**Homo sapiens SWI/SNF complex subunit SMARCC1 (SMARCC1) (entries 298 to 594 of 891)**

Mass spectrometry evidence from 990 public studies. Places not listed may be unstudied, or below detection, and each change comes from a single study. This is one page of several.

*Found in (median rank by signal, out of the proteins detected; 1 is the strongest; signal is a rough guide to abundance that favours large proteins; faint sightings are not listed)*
* foreskin fibroblasts [rank 1400 of 5100 (2 studies, 920 to 2000)]
* HBEC3-KT cells [rank 1400 of 4600 (1 study)]
* HK-2 cells [rank 1400 of 4600 (2 studies, 750 to 2000)]
* T-REx-293 cells [rank 1700 of 7100 (2 studies, 1500 to 1900)]
* SCC-25 cells [rank 1200 of 3300 (1 study)]
* AC16 cells (Homo sapiens with Severe acute respiratory syndrome coronavirus 2) [rank 1300 of 4400 (1 study)]
* AGS cells [rank 1500 of 5300 (3 studies, 1500 to 2100)]
* SK-N-SH cells [rank 1200 of 3300 (1 study)]
* trophoblast stem cells [rank 1500 of 5200 (2 studies, 690 to 2300)]
* T24 cells [rank 1400 of 4400 (4 studies, 840 to 1800)]
* Expi293F cells [rank 1200 of 3400 (1 study)]
* SK-N-BE(2) cells [rank 1700 of 6600 (2 studies, 820 to 2500)]
* A549-ACE2 cells (Homo sapiens with Severe acute respiratory syndrome coronavirus 2) [rank 1600 of 5700 (3 studies, 680 to 2200)]
* RPE1 cells [rank 1400 of 4600 (3 studies, 1100 to 1500)]
* U251 cells [rank 1500 of 5400 (3 studies, 1300 to 2200)]
* peripheral blood mononuclear cells [rank 1600 of 6300 (3 studies, 1400 to 3600)]
* ECRF24 cells [rank 1200 of 3300 (1 study)]
* hematopoietic stem cells [rank 1200 of 3500 (1 study)]
* pancreatic cancer cell lines [rank 1200 of 3500 (1 study)]
* WPMY-1 cells [rank 1200 of 3100 (1 study)]
* ovarian clear cell carcinoma cells [rank 1700 of 6100 (1 study)]
* MelJuSo cells [rank 1500 of 5000 (2 studies, 640 to 2400)]
* HLE-B3 cells [rank 1500 of 4600 (1 study)]
* peripheral blood leukocytes [rank 1400 of 4100 (1 study)]
* C-33 A cells [rank 800 of 1400 (1 study)]
* SCaBER cells [rank 1600 of 5400 (1 study)]
* CuFi-5 cells [rank 1300 of 3700 (1 study)]
* A549 cells (Homo sapiens with Human adenovirus C serotype 5) [rank 1600 of 5600 (1 study)]
* teratoma [rank 1300 of 3400 (1 study)]
* chronic lymphocytic leukemia cells [rank 1300 of 3600 (2 studies, 730 to 1900)]
* HEL cells [rank 1600 of 5500 (1 study)]
* UPMM2 cells [rank 1200 of 3000 (1 study)]
* medulloblastoma [rank 1900 of 7700 (2 studies, 1200 to 2600)]
* spleen [rank 1200 of 3200 (1 study)]
* Flp-In 293 cells [rank 1900 of 7700 (1 study)]
* HFFF2 cells [rank 1800 of 6700 (1 study)]
* MDA-MB-468 cells [rank 1600 of 5600 (5 studies, 1200 to 2200)]
* HPAC cells [rank 1700 of 6100 (1 study)]
* telencephalic organoids [rank 1700 of 5900 (1 study)]
* glioblastoma cells [rank 1800 of 6400 (5 studies, 1100 to 4300)]
* NB4 cells [rank 1500 of 4900 (2 studies, 660 to 2400)]
* LGG275 astrocytoma cells [rank 1600 of 5300 (1 study)]
* SW480 cells [rank 1800 of 6700 (8 studies, middle half 1300 to 2400)]
* Panc-1 cells [rank 1700 of 6200 (6 studies, 1200 to 2400)]
* SK-BR-3 cells [rank 1700 of 5600 (3 studies, 1600 to 1800)]
* mobilized peripheral blood CD34+ cells [rank 2000 of 8300 (1 study)]
* 143B cells [rank 1500 of 4500 (1 study)]
* MDA-MB-231 cells [rank 1600 of 5100 (27 studies, middle half 1200 to 2000)]
* SK-N-SH cells (Homo sapiens with Japanese encephalitis virus) [rank 1300 of 3200 (1 study)]
* melanoma [rank 1900 of 7300 (3 studies, 1600 to 2300)]
* SK-N-SH cells (Homo sapiens with West Nile virus) [rank 1300 of 3200 (1 study)]
* colon organoids [rank 1700 of 5400 (2 studies, 1600 to 1700)]
* MEG-01 cells [rank 2000 of 7300 (2 studies, 1400 to 2500)]
* HFFF-TERT fibroblasts (Homo sapiens with Human betaherpesvirus 5) [rank 1900 of 7000 (2 studies, 840 to 3000)]
* H1299 cells [rank 2000 of 7300 (3 studies, 700 to 3200)]
* MCF10A cells [rank 1800 of 6300 (7 studies, 1300 to 2100)]
* induced hepatocytes [rank 1800 of 5900 (1 study)]
* A549 cells (Homo sapiens with Influenza B virus) [rank 1700 of 5300 (1 study)]
* SW1990 cells [rank 2000 of 7000 (1 study)]
* A1847 cells [rank 1600 of 4400 (1 study)]
* neural stem cell spheroids [rank 1200 of 2600 (1 study)]
* NCI-H1650 cells [rank 1400 of 3300 (1 study)]
* glioma stem cells [rank 2200 of 8500 (2 studies, 1800 to 2600)]
* skin tumor [rank 1900 of 6500 (1 study)]
* Panc 10.05 cells [rank 1800 of 5500 (1 study)]
* RKO cells [rank 2000 of 7000 (5 studies, 710 to 2700)]
* OE33 cells [rank 1600 of 4600 (2 studies, 910 to 2400)]
* BxPC-3 cells [rank 1400 of 3400 (2 studies)]
* osteoblasts [rank 2000 of 7100 (1 study)]
* dermal microvascular endothelial cells [rank 2000 of 6700 (2 studies, 1700 to 2200)]
* A549 cells [rank 2000 of 6500 (24 studies, middle half 1500 to 2900)]
* leukemic stem/progenitor cells [rank 2200 of 7800 (1 study)]
* ARPE-19 cells [rank 2000 of 6600 (2 studies, 1400 to 2600)]
* THP-1 macrophages [rank 1800 of 5500 (7 studies, 780 to 3300)]
* bone marrow stromal stem cells [rank 1500 of 3700 (1 study)]
* dermal fibroblasts [rank 1900 of 5900 (5 studies, 1300 to 4500)]
* iPSC-derived macrophages [rank 2000 of 6400 (2 studies, 1500 to 2600)]
* MRC-5 cells [rank 1700 of 4700 (2 studies, 940 to 2500)]
* H460 cells [rank 2000 of 6500 (1 study)]
* H4 cells [rank 1800 of 5100 (1 study)]
* iPSC-derived microglia [rank 2100 of 6700 (2 studies, 1600 to 2600)]
* PEO1 cells [rank 2000 of 6300 (1 study)]
* NCI-H660 cells [rank 2500 of 9500 (1 study)]
* WM-266-4 cells [rank 1300 of 2500 (1 study)]
* ventricular zone [rank 1300 of 2600 (1 study)]
* lung adenocarcinoma cells [rank 2200 of 7100 (2 studies, 510 to 3800)]
* HCCLM3 cells [rank 2000 of 5800 (1 study)]
* N/TERT keratinocytes [rank 1800 of 4700 (1 study)]
* BJ-5ta cells [rank 2100 of 6400 (1 study)]
* CD8+ CAR-T cells [rank 2100 of 6400 (1 study)]
* ACHN cells [rank 1500 of 3400 (1 study)]
* Huh7 cells (Homo sapiens with Poliovirus) [rank 1100 of 1800 (1 study)]
* LPS141 cells [rank 2100 of 6600 (1 study)]
* PC-3 and PC-3M cells [rank 1300 of 2600 (1 study)]
* SeAx cells [rank 1500 of 3500 (1 study)]
* MCF-7 cells [rank 2000 of 5900 (23 studies, middle half 1400 to 2700)]
* Huh-7 Lunet cells [rank 1400 of 2700 (1 study)]
* lung [rank 2500 of 8800 (3 studies, 1200 to 4500)]
* THP-1 macrophages (Homo sapiens with Vaccinia virus) [rank 2300 of 7200 (1 study)]
* breast [rank 2100 of 5900 (1 study)]
* NCH82 cells [rank 1400 of 2600 (1 study)]
* Caco-2 cells (Homo sapiens with Severe acute respiratory syndrome coronavirus 2) [rank 1900 of 5100 (4 studies, 1300 to 2800)]
* LN-18 cells [rank 1300 of 2300 (1 study)]
* SW480 and SW620 cells [rank 1700 of 3700 (1 study)]
* Huh7 cells (Homo sapiens with Zika virus) [rank 1200 of 1800 (1 study)]
* Huh7 cells (Homo sapiens with Dengue virus) [rank 1200 of 1800 (1 study)]
* MRC-5 cells (Homo sapiens with Simian adenovirus Y25 with Severe acute respiratory syndrome coronavirus 2) [rank 2100 of 5900 (1 study)]
* RT-112 cells [rank 1400 of 2600 (2 studies)]
* A549-ACE2 cells (Homo sapiens with Severe acute respiratory syndrome-related coronavirus) [rank 2100 of 5700 (1 study)]
* bronchial epithelial cells [rank 2000 of 5500 (1 study)]
* head and neck squamous cell carcinoma tumor [rank 2600 of 9200 (1 study)]
* intermediate monocytes [rank 1800 of 4100 (1 study)]
* tumor [rank 2200 of 6200 (1 study)]
* SW48 cells [rank 1600 of 3400 (1 study)]
* valve interstitial cells [rank 2400 of 7600 (1 study)]
* epidermal keratinocytes [rank 1600 of 3400 (2 studies, 1300 to 2000)]
* A549 cells (Homo sapiens with Influenza A virus) [rank 2400 of 7100 (4 studies, 1100 to 4600)]
* 786-O cells [rank 1200 of 1900 (2 studies, 1100 to 1400)]
* RCC4 cells [rank 2200 of 6300 (1 study)]
* frontal lobe [rank 1500 of 3000 (1 study)]
* proximal tubular epithelial cells [rank 2300 of 6400 (1 study)]
* breast cell lines [rank 1400 of 2300 (1 study)]
* skin [rank 1800 of 3800 (2 studies, 660 to 2800)]
* cerebellum [rank 1800 of 3900 (1 study)]
* Ishikawa cells [rank 2100 of 5400 (2 studies, 1700 to 2500)]
* T cells [rank 1800 of 3900 (6 studies, 930 to 2700)]
* HEK293 Flp-In cells [rank 2600 of 8400 (1 study)]
* MUTZ-3 cells [rank 1900 of 4200 (1 study)]
* LNCaP cells [rank 2300 of 6100 (6 studies, 1300 to 3700)]
* pancreatic neuroendocrine neoplasm [rank 2400 of 7000 (1 study)]
* NCI-H2030 cells [rank 2200 of 5600 (2 studies, 1500 to 2800)]
* medulloblastoma tumor [rank 2600 of 8300 (1 study)]
* T47D cells [rank 2200 of 5700 (4 studies, 1800 to 3100)]
* bronchial epithelial cells (Homo sapiens with Severe acute respiratory syndrome coronavirus 2) [rank 2100 of 5400 (1 study)]
* BT40 cells [rank 2000 of 4600 (1 study)]
* brain microvascular endothelial cells [rank 2100 of 5300 (3 studies, 1600 to 2200)]
* vertebra bone marrow [rank 2200 of 5400 (1 study)]
* HepAD38 cells [rank 1900 of 4400 (1 study)]
* bronchial epithelial cells (Homo sapiens with Severe acute respiratory syndrome-related coronavirus) [rank 2200 of 5400 (1 study)]
* RPTEC/TERT1 cells [rank 1700 of 3300 (2 studies, 1100 to 2300)]
* Caki-1 cells [rank 1600 of 2800 (2 studies, 1400 to 1700)]
* intestine [rank 1500 of 2600 (1 study)]
* H441 cells [rank 2600 of 7700 (2 studies, 2400 to 2800)]
* bone marrow leukemic blasts [rank 1400 of 2200 (1 study)]
* A2780 cells [rank 2600 of 7600 (2 studies, 2200 to 3000)]
* EBC-1 cells [rank 2100 of 5000 (2 studies, 2000 to 2300)]
* activated CD4+ T cells [rank 1800 of 3400 (1 study)]
* naive T cells [rank 2200 of 5400 (1 study)]
* LS1034 cells [rank 2700 of 7900 (1 study)]
* HaCaT cells (Homo sapiens with Human alphaherpesvirus 1) [rank 2300 of 5800 (1 study)]
* choroid plexus organoids [rank 2400 of 6300 (1 study)]
* enteroids [rank 2400 of 6300 (1 study)]
* AMO-1 cells [rank 1900 of 3900 (2 studies, 1700 to 2100)]
* brain organoids (Homo sapiens with Oropouche virus) [rank 2200 of 5200 (1 study)]
* pelvis bone marrow [rank 2300 of 5500 (1 study)]
* CHME3 cells [rank 1900 of 3800 (1 study)]
* RD cells (Homo sapiens with Enterovirus A71) [rank 1600 of 2600 (1 study)]
* MCF7-TR cells [rank 1700 of 3100 (1 study)]
* trophectoderm stem cells [rank 1700 of 3000 (1 study)]
* NCI-H292 cells [rank 2400 of 6000 (1 study)]
* ovarian tumor [rank 2700 of 7300 (3 studies, 2000 to 3600)]
* SW1463 cells [rank 2900 of 8600 (1 study)]
* A-498 cells [rank 2300 of 5300 (2 studies, 1900 to 2800)]
* PC-3 cells [rank 2600 of 6400 (9 studies, middle half 2100 to 2800)]
* 22Rv1 cells [rank 2300 of 5200 (7 studies, 480 to 2800)]
* imBMEP-A cells [rank 1900 of 3500 (1 study)]
* HFF-1 cells [rank 2200 of 4700 (4 studies, 2000 to 2700)]
* prostate tumor orthograft (Homo sapiens with Mus musculus) [rank 1700 of 3000 (1 study)]
* induced regulatory T cells [rank 1900 of 3500 (1 study)]
* H1792 cells [rank 1800 of 2900 (1 study)]
* iPSC-derived endothelial cells [rank 2700 of 6700 (1 study)]
* tonsil [rank 2000 of 3600 (2 studies, 1500 to 2500)]
* pheochromocytoma cells [rank 2000 of 3600 (1 study)]
* LN-229 cells [rank 1800 of 2900 (1 study)]
* Caki-2 cells [rank 1900 of 3300 (1 study)]
* colorectal tumor [rank 3000 of 8000 (2 studies, 2000 to 4000)]
* A549 cells (Homo sapiens with Severe acute respiratory syndrome coronavirus 2) [rank 2300 of 4500 (3 studies, 1700 to 3100)]
* differentiated neural progenitor cells [rank 2600 of 5900 (1 study)]
* keratinocytes [rank 2200 of 4100 (4 studies, 2000 to 2300)]
* Capan-2 cells [rank 2400 of 4900 (1 study)]
* blastocyst [rank 2600 of 5800 (1 study)]
* brain endothelial cells [rank 3100 of 8500 (1 study)]
* pericytes (Homo sapiens with Human immunodeficiency virus 1 with Severe acute respiratory syndrome coronavirus 2) [rank 2700 of 6500 (1 study)]
* pericytes (Homo sapiens with Severe acute respiratory syndrome coronavirus 2) [rank 2700 of 6500 (1 study)]
* mature monocyte-derived dendritic cells [rank 2100 of 3800 (1 study)]
* breast tumor [rank 2400 of 4900 (3 studies, 1800 to 3900)]
* meibomian gland carcinoma cells [rank 2100 of 3800 (1 study)]
* lung tumor [rank 2800 of 6600 (3 studies, 2400 to 4700)]
* KM12SM cells [rank 2800 of 6700 (1 study)]
* HEK293A cells [rank 2300 of 4400 (1 study)]
* HUVEC [rank 2800 of 6500 (5 studies, 2000 to 3600)]
* MNT-1 cells [rank 2600 of 5800 (2 studies, 1100 to 4200)]
* blood [rank 2000 of 3400 (1 study)]
* CD4+ CAR-T cells [rank 2500 of 5100 (1 study)]
* THP-1 cells (Homo sapiens with Mycobacterium marinum) [rank 1900 of 3100 (1 study)]
* memory T cells [rank 2600 of 5500 (1 study)]
* skull bone marrow [rank 2300 of 4300 (1 study)]
* mesangial cells [rank 2900 of 6800 (1 study)]
* retinal pigment epithelium [rank 3000 of 7100 (1 study)]
* KGN cells [rank 2200 of 3800 (2 studies, 1800 to 2600)]
* melanoma tumor [rank 1900 of 2700 (1 study)]
* pericytes [rank 2900 of 6500 (1 study)]
* KURAMOCHI cells [rank 2600 of 5100 (1 study)]
* iPSC-derived astrocytes [rank 3000 of 6800 (4 studies, 2300 to 3300)]
* patient-derived tumoroids [rank 2900 of 6600 (1 study)]
* pelvis [rank 2700 of 5400 (1 study)]
* vertebra [rank 2800 of 5700 (1 study)]
* DU145 cells [rank 2900 of 6200 (2 studies, 2600 to 3200)]
* glioblastoma primary cells [rank 2100 of 3200 (1 study)]
* esophagus [rank 2800 of 5800 (3 studies, 2200 to 3600)]
* liver sinusoidal endothelial cells [rank 3100 of 6800 (1 study)]
* aortic smooth muscle cells [rank 2700 of 5300 (1 study)]
* aortic endothelial cells [rank 3400 of 8600 (1 study)]
* transplanted colon organoids [rank 2500 of 4700 (1 study)]
* SK-HEP-1 cells [rank 2200 of 3600 (1 study)]
* lung endothelial cells [rank 3400 of 8500 (1 study)]
* PSN1 cells [rank 3500 of 8900 (1 study)]
* SiHa cells (Homo sapiens with Human papillomavirus type 16) [rank 2300 of 3900 (1 study)]
* occipital cortex [rank 2300 of 3800 (1 study)]
* limbal epithelial stem cells [rank 2400 of 4100 (1 study)]
* OV231 cells [rank 3200 of 7200 (1 study)]
* diffuse intrinsic pontine glioma cells [rank 2300 of 3800 (1 study)]
* colon [rank 2500 of 4400 (3 studies, 2500 to 3400)]
* prostate cancer organoids [rank 3200 of 7100 (1 study)]
* stem cell-derived cardiomyocyte aggregates [rank 2400 of 4000 (1 study)]
* MIA PaCa-2 cells [rank 3000 of 6100 (8 studies, middle half 2400 to 3300)]
* urothelial tumoroids [rank 2400 of 3800 (1 study)]
* cancer-associated fibroblasts [rank 3100 of 6700 (2 studies, 2100 to 4200)]
* kidney endothelial cells [rank 3500 of 8500 (1 study)]
* cardiac organoids [rank 2800 of 5100 (2 studies, 2400 to 3100)]
* skin fibroblasts [rank 2600 of 4500 (5 studies, 970 to 3800)]
* adrenal gland [rank 2300 of 3600 (1 study)]
* OKF6/TERT1 cells [rank 2500 of 4100 (1 study)]
* umbilical vein endothelial cells [rank 3000 of 5900 (3 studies, 2800 to 3900)]
* OV81.2 cells [rank 3300 of 7200 (1 study)]
* metastatic pancreatic ductal adenocarcinoma tumor [rank 3300 of 7000 (1 study)]
* pleura [rank 3000 of 5500 (1 study)]
* monocyte-derived macrophages [rank 3100 of 5900 (3 studies, 1300 to 3700)]
* mature monocyte-derived dendritic cells (Homo sapiens with human herpesvirus 2) [rank 2500 of 3800 (1 study)]
* bone marrow mesenchymal progenitor cells [rank 2400 of 3500 (1 study)]
* pancreatic tumor [rank 3700 of 8200 (2 studies, 3400 to 4000)]
* monocytes [rank 2500 of 3900 (1 study)]
* NIH:OVCAR-3 cells [rank 2900 of 4900 (1 study)]
* low-grade serous ovarian carcinoma cell lines [rank 3000 of 5500 (1 study)]
* patient-derived glioblastoma cells [rank 2600 of 4100 (1 study)]
* monocyte-derived mature dendritic cells (Homo sapiens with Human alphaherpesvirus 2) [rank 2500 of 3900 (1 study)]
* KM12C cells [rank 3400 of 6800 (1 study)]
* MFM223 and MDA-MB-231 cells [rank 3400 of 6900 (1 study)]
* cortical organoids [rank 2900 of 4900 (3 studies, 2600 to 3400)]
* intestinal epithelial cell monolayers [rank 3100 of 5500 (1 study)]
* mature monocyte-derived dendritic cells (Homo sapiens with human herpesvirus 1) [rank 2600 of 3800 (1 study)]
* endothelial colony forming cells [rank 3800 of 8300 (1 study)]
* lung microvascular endothelial cells [rank 2800 of 4600 (1 study)]
* monocyte-derived mature dendritic cells [rank 2600 of 3900 (1 study)]
* AsPC-1 cells [rank 3100 of 5300 (2 studies, 2700 to 3400)]
* dermal lymphatic endothelial cells [rank 2900 of 4600 (1 study)]
* exocrine pancreas [rank 3500 of 6700 (1 study)]
* PNT1A cells [rank 3200 of 5300 (1 study)]
* urinary bladder [rank 3000 of 4600 (1 study)]
* HFF-1 cells (Homo sapiens with Human betaherpesvirus 5) [rank 3200 of 5100 (1 study)]
* intracellular in epithelial cells (Pseudomonas aeruginosa with Homo sapiens) [rank 2900 of 4200 (1 study)]
* blood outgrowth endothelial cells [rank 4100 of 8300 (1 study)]
* liver endothelial cells [rank 4100 of 8400 (1 study)]
* granulosa cells [rank 3200 of 5200 (2 studies, 3000 to 3400)]
* ES-2 cells [rank 3100 of 4800 (1 study)]
* endothelial cells [rank 3000 of 4300 (1 study)]
* HPAF-II cells [rank 3300 of 4900 (1 study)]
* liver metastasis [rank 3900 of 7000 (1 study)]
* cardiac endothelial cells [rank 4300 of 8400 (1 study)]
* gingival fibroblasts (Homo sapiens with Human alphaherpesvirus 1) [rank 3400 of 5200 (1 study)]
* CD4+CCR6- T cells [rank 3400 of 5000 (1 study)]
* pancreatic islets [rank 3600 of 5800 (2 studies, 2500 to 4700)]
* skull [rank 3400 of 5100 (1 study)]
* hepatic stellate cells [rank 3900 of 6400 (1 study)]
* LX-2 cells [rank 4200 of 7300 (2 studies, 3500 to 4800)]
* cultured adipocytes [rank 3800 of 6000 (1 study)]
* IGROV1 cells [rank 3500 of 5200 (1 study)]
* germinal vesicle oocytes [rank 3800 of 6000 (1 study)]
* iPSC-derived midbrain dopaminergic neurons [rank 4100 of 6800 (2 studies, 4000 to 4300)]
* placenta barrier model [rank 4200 of 7000 (1 study)]
* skin organoid epidermis [rank 4300 of 7100 (1 study)]
* microglia [rank 4400 of 7200 (1 study)]
* pancreas [rank 4100 of 6200 (1 study)]
* iPSC-derived dopaminergic neurons [rank 4900 of 8800 (1 study)]
* IMR-90 cells [rank 4700 of 7500 (1 study)]
* synovial membrane [rank 4800 of 7000 (1 study)]

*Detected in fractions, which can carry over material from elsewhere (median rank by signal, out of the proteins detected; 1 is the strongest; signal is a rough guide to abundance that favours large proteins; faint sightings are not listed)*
* C91/PL cells, virions (Homo sapiens with Human T-lymphotropic virus 1) [rank 75 of 2100 (1 study)]
* KBM-7 cells, chromatin [rank 100 of 3200 (1 study)]
* fibroblasts, nucleus (Homo sapiens with Murine respirovirus) [rank 260 of 6600 (1 study)]
* HEK293F cells, nucleus [rank 230 of 5100 (1 study)]
* fibroblasts, nucleus [rank 280 of 6600 (1 study)]
* REH cells, nucleus [rank 140 of 1400 (1 study)]
* Huh7 cells, nucleus [rank 290 of 4200 (1 study)]
* HEK293 cells, polysome fractions 11-20 [rank 220 of 2300 (1 study)]
* HEK293T cells, microsomes [rank 410 of 6400 (1 study)]
* HEK293 cells, polysome fractions 9-10 [rank 280 of 2900 (1 study)]
* RPE1 cells, chromatin [rank 360 of 4600 (1 study)]